Title: ATP-dependent RNA helicase DHX58 (DHX58) in Homo sapiens

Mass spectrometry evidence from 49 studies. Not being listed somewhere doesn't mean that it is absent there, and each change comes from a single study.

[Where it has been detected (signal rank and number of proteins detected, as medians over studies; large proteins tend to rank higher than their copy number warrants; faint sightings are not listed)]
• oocytes	no. 660 of 1900 (1 study)
• monocyte-derived macrophages	no. 1800 of 4400 (2 studies, 1700 to 1800)
• mature monocyte-derived dendritic cells (Homo sapiens with human herpesvirus 2)	no. 2300 of 3800 (1 study)
• mature monocyte-derived dendritic cells	no. 2500 of 3800 (1 study)
• monocyte-derived mature dendritic cells	no. 2700 of 3900 (1 study)
• OCI-Ly1 cells	no. 3900 of 7900 (1 study)
• iPSC-derived macrophages	no. 3400 of 5300 (1 study)
• CD4+ T cells	no. 4200 of 7700 (1 study)
• mesenchymal stem cells	no. 3800 of 6300 (1 study)
• umbilical vein endothelial cells	no. 3900 of 6500 (1 study)
• pericytes	no. 4300 of 6500 (1 study)
• sperm	no. 4400 of 6800 (2 studies, 3000 to 5800)
• breast tumor	no. 4400 of 6700 (1 study)
• head and neck squamous cell carcinoma tumor	no. 5200 of 9200 (1 study)
• valve interstitial cells	no. 4900 of 7600 (1 study)
• MIA PaCa-2 cells	no. 5900 of 8600 (1 study)

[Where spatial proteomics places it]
• cytosol, including cytoskeleton	U251 cells
• cytosol	SGBS preadipocytes

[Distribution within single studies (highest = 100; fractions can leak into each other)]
• HCC1937 cells 100, HCC1187 cells 70, BT-549 cells 58, HCC1569 cells 36, down to MCF7 cells 11
• T47D cells 100, HCC38 cells 98, HCC1419 cells 83, BT-20 cells 62, down to MCF7 cells 44
• CCRF-SB cells 100, COG-LL-356h cells 84, CCRF-CEM cells 49, PF-382 cells 45, down to Jurkat cells 10

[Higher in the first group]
• gefitinib (48 h) vs untreated, both with control siRNA, in human A431 epidermoid carcinoma cells: 1.7× (n=3)
• wild-type IFN-beta 10x vs mock, in human A549 lung epithelial cells carrying an ISG15-promoter Renilla reporter (AIR cells): quantified only in WT IFNb 10x (n=3)
• IFN-beta deltaS13 1x vs mock, in human A549 lung epithelial cells carrying an ISG15-promoter Renilla reporter (AIR cells): quantified only in dS13 IFNb 1x (n=3)
• IFN-beta deltaS13 10x vs mock, in human A549 lung epithelial cells carrying an ISG15-promoter Renilla reporter (AIR cells): quantified only in dS13 IFNb 10x (n=3)
• TGS1 knockdown vs control shRNA, in human acute myeloid leukaemia cells: 3.2× (n=3)
• EBV infection (2 days) vs uninfected, in primary B cells isolated from human peripheral blood and cultured: 1.9× (n=3)
• EBV infection (4 days) vs uninfected, in primary B cells isolated from human peripheral blood and cultured: 1.6× (n=3)
• ancestral SARS-CoV-2 (3 days) vs UV-inactivated ancestral virus, in human Calu-3 lung adenocarcinoma cells: 3.2× (n=3)
• ancestral SARS-CoV-2 (3 days) vs not infected, in human Calu-3 lung adenocarcinoma cells: 3.6× (n=3)
• alpha variant SARS-CoV-2 (3 days) vs not infected, in human Calu-3 lung adenocarcinoma cells: 3.1× (n=3)
• ancestral SARS-CoV-2 (7 days) vs UV-inactivated ancestral virus, in human Calu-3 lung adenocarcinoma cells: 1.9× (n=3); this study has 2 more such comparisons
• interferon gamma vs untreated, in cultured human cardiac endothelial cells: 4.6× (n=3)
• 100 U interferon-beta vs vehicle at time point 7, in primary human CD4 T cells: 3.4× (n=4)
• 1000 U interferon-beta vs vehicle at time point 7, in primary human CD4 T cells: 3.3× (n=4)
• IFNα2a vs untreated, in USP18 knockout, in human HAP1 cells: quantified only in KO + IFN (n=3)
• HCMV infection (48 h) vs mock, in wild-type cells, in human HFF-1 foreskin fibroblasts: quantified only in WT HCMV 48h (n=4)
• HCMV infection (72 h) vs mock, in ZAP knockout cells, in human HFF-1 foreskin fibroblasts: 3.9× (n=4)
• iPSC 201B7 vs parental dermal fibroblasts, in human induced pluripotent stem cells 201B7 vs human dermal fibroblasts HDF1388 in culture: 3× (n=3)
• LPS (6 h) vs unstimulated, in human iPSC-derived macrophages (KOLF2 line) differentiated in culture: 2.2× (n=3)
• LPS (24 h) vs unstimulated, in human iPSC-derived macrophages (KOLF2 line) differentiated in culture: 2.6× (n=3)
• day 10 of neuronal differentiation vs undifferentiated iPSCs, in human KOLF2.1J iPSCs differentiated into neurons in culture: quantified only in day 10 (n=5)
• day 14 of neuronal differentiation vs undifferentiated iPSCs, in human KOLF2.1J iPSCs differentiated into neurons in culture: quantified only in day 14 (n=5)
• day 21 of neuronal differentiation vs undifferentiated iPSCs, in human KOLF2.1J iPSCs differentiated into neurons in culture: quantified only in day 21 (n=5)
• day 28 of neuronal differentiation vs undifferentiated iPSCs, in human KOLF2.1J iPSCs differentiated into neurons in culture: quantified only in day 28 (n=5)
• CTL019 CAR-T cells (3 days) vs no CAR-T cells, non-targeting control, in human JeKo-1 mantle cell lymphoma cells with CRISPR activation: 2.6× (n=3)
• cytokine treatment vs untreated, in human melanoma cells (total cell lysate): 12× (n=3)
• M1 polarization (LPS + IFN-gamma) vs M2 polarization (IL-4 + IL-13), in in vitro polarized macrophages derived from blood monocytes of healthy donors: 33× (n=3)
• IFN-γ (24 h) vs no IFN-γ, both with negative control siRNA, in human NCI-H1944 lung adenocarcinoma cells: 1.4× (n=3)
• IFN-γ (48 h) vs no IFN-γ, both with negative control siRNA, in human NCI-H1944 lung adenocarcinoma cells: 1.4× (n=3)
• IFN-γ (24 h) vs no IFN-γ, both with PTP4A1 siRNA, in human NCI-H1944 lung adenocarcinoma cells: 1.5× (n=3)
• IFN-γ (48 h) vs no IFN-γ, both with PTP4A1 siRNA, in human NCI-H1944 lung adenocarcinoma cells: 1.4× (n=3)
• CTCF degradation by IAA (48 h) vs untreated, in human SEM B-cell acute lymphoblastic leukemia cells carrying an auxin-inducible degron on CTCF: 1.4× (n=3)
• interferon alpha (10 ng/mL, 16 h) vs untreated, in human THP-1 monocytic cells: 1.7× (n=3)
• 40 nM bis-HTE-dd-cGAMP for 18 h vs untreated, in human THP-1 monocytic cells: 23× (n=4)
• MVA infection (12 h) vs mock-infected (12 h), in PMA-differentiated human THP-1 macrophages: 1.9× (n=2)
• MVA infection with cytosine arabinoside (12 h) vs mock-infected (12 h), in PMA-differentiated human THP-1 macrophages: 2.1× (n=2)
• heat-inactivated MVA (12 h) vs mock-infected (12 h), in PMA-differentiated human THP-1 macrophages: 4.1× (n=2)

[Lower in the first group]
• erdafitinib-resistant vs parental, in human JMSU1 bladder cancer cells: 2.3× (n=3)
• PUM2 siRNA vs non-targeting siRNA, in human KGN granulosa tumor cells: 2× (n=3)
• large cell neuroendocrine carcinoma vs adenocarcinoma, in early-stage non-small cell lung cancer tumours: 1.4× (n=10)
• diclofenac (6 h) vs untreated, in primary human hepatocytes in culture: 2× (n=3)
• rosiglitazone vs DMSO (4 days), in in vitro differentiated human SGBS adipocytes: 2.4× (n=4)
• TBXT-inhibiting DARPin D4 vs control DARPin E3_5, both with non-targeting sgRNA, in human UM-Chor1 chordoma cells expressing Cas9: 3.3× (n=3)
• TBXT-inhibiting DARPin D4 vs control DARPin E3_5, both with IGFBP3 knockout, in human UM-Chor1 chordoma cells expressing Cas9: 3.5× (n=3)

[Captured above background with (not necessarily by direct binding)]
• One-STrEP-LGP2 pull-down vs One-STrEP-Cherry pull-down, in Strep-tag pull-downs from human HEK293 cells: quantified only in LGP2 bait (n=3)
• poly(I:C) vs poly(C), in nucleic acid affinity pull-downs from lysates of human THP-1 cells: 13× (n=4)
• poly(A:U) vs poly(U), in nucleic acid affinity pull-downs from lysates of human THP-1 cells: quantified only in poly(A:U) (n=4)
• RNA:ISD hybrid vs single-stranded ISD DNA, in nucleic acid affinity pull-downs from lysates of human THP-1 cells: quantified only in RNA:DNA hybrid (n=3)

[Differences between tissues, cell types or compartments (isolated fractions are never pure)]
• nucleus vs cytosol, resting cells, in Homo sapiens CD4+ T cells: 1.8× lower (n=3)
• membrane/organelle fraction vs cytosol, resting cells, in Homo sapiens CD4+ T cells: 1.8× lower (n=3)